Ccar2 Cell cycle and apoptosis regulator 2 in Rattus norvegicus [F1LM55]

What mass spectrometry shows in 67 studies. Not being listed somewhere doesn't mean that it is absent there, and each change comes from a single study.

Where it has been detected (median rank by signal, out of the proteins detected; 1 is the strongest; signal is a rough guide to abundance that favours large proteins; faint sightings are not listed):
- R28 cells — #140 of 4200 (1 study)
- neurointermediate lobe of pituitary — #440 of 7000 (1 study)
- thymus — #440 of 3800 (1 study)
- cortical neurons — #500 of 3300 (2 studies, 470 to 530)
- oligodendrocyte precursor cells — #600 of 3400 (1 study)
- heart primordium — #920 of 7200 (1 study)
- primitive heart tube — #980 of 7100 (1 study)
- lung — #1200 of 7600 (2 studies, 1100 to 1300)
- astrocytes — #900 of 3700 (1 study)
- cardiomyocyte-neuron co-culture — #810 of 2500 (1 study)
- medial prefrontal cortex — #1100 of 4500 (1 study)
- visual cortex — #740 of 1900 (1 study)
- trigeminal ganglion — #1200 of 4800 (1 study)
- prostate — #1000 of 3900 (1 study)
- ovary — #830 of 2400 (1 study)
- cerebellum molecular layer — #1200 of 5100 (1 study)
- NR8383 cells — #1300 of 6000 (1 study)
- cultured neuronal cells — #1400 of 6300 (1 study)
- INS-1 cells — #1200 of 5000 (1 study)
- INS-1E cells — #1400 of 6300 (2 studies, 1200 to 1600)
- nucleus accumbens — #1400 of 5900 (2 studies, 810 to 1900)
- medial amygdala — #1300 of 4500 (1 study)
- testis — #1200 of 4400 (2 studies, 810 to 1700)
- kidney — #1700 of 7300 (3 studies, 1600 to 2300)
- atrial cardiomyocytes — #1400 of 4400 (1 study)
- spermatocytes — #1400 of 4300 (1 study)
- spermatids — #1400 of 4200 (1 study)
- frontal cortex — #1700 of 5800 (2 studies, 1500 to 1900)
- glomerulus — #1800 of 6200 (1 study)
- right atrium — #1700 of 5700 (1 study)
- hippocampus — #1600 of 4800 (7 studies, 920 to 2000)
- left atrium — #1700 of 5600 (1 study)
- bone marrow mesenchymal stromal cells — #2000 of 7300 (1 study)
- PC12 cells — #1400 of 3700 (2 studies, 1300 to 1600)
- brain — #1400 of 3600 (4 studies, 1400 to 1700)
- Sertoli cells — #1600 of 4400 (1 study)
- skeletal muscle — #1500 of 3400 (1 study)
- cerebral cortex — #1600 of 3900 (1 study)
- right ventricle — #1800 of 5300 (1 study)
- left ventricle — #1900 of 5400 (1 study)
- colon — #1100 of 1800 (1 study)
- liver — #1700 of 3700 (7 studies, 1200 to 2500)
- cerebellar white matter — #2000 of 4900 (1 study)
- heart left ventricle — #1800 of 3300 (4 studies, 1300 to 2600)
- heart — #2400 of 5500 (4 studies, 980 to 2800)
- kidney tubules — #2500 of 5900 (1 study)
- neocortex — #2100 of 3300 (1 study)
- spinal cord — #3200 of 6700 (2 studies, 2900 to 3500)
- cardiomyocytes — #2500 of 4000 (1 study)
- submandibular gland — #2700 of 4700 (1 study)

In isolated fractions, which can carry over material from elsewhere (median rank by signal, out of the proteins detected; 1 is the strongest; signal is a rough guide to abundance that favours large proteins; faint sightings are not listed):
- INS-1E cells, nucleus — #330 of 9300 (1 study)
- INS-1E cells, membranes — #1600 of 9300 (1 study)
- L6 myoblasts, membranes — #1400 of 6200 (1 study)

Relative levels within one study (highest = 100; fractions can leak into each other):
- testis 100, lung 62, kidney 45, skeletal muscle 44
- microvascular fragment spheroids 100, angiotumoroids 51, tumor cell spheroids 19
- fractions of INS-1E cells: nucleus 100, whole 9, membranes 9, cytoplasm 3

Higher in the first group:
- angiotumoroid (tumor cells plus microvascular fragments) vs tumor cell spheroid — angiotumoroids of primary rat breast tumor cells co-cultured with adipose-derived microvascular fragments in low-attachment culture vs spheroids of primary rat breast tumor cells grown in low-attachment culture — 2.6× (n=4)

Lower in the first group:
- angiotumoroid (tumor cells plus microvascular fragments) vs microvascular fragment spheroid — angiotumoroids of primary rat breast tumor cells co-cultured with adipose-derived microvascular fragments in low-attachment culture vs spheroids of rat adipose-derived microvascular fragments grown in low-attachment culture — 1.9× (n=4)

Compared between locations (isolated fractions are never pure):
- cytoplasm vs total lysate — Rattus norvegicus INS-1E cells — 4.3× lower (n=3)
- nucleus vs total lysate — Rattus norvegicus INS-1E cells — 9.8× higher (n=3)
- testis vs kidney — Rattus norvegicus — 2.2× higher (n=4)
- testis vs liver — Rattus norvegicus — 2.2× higher (n=3)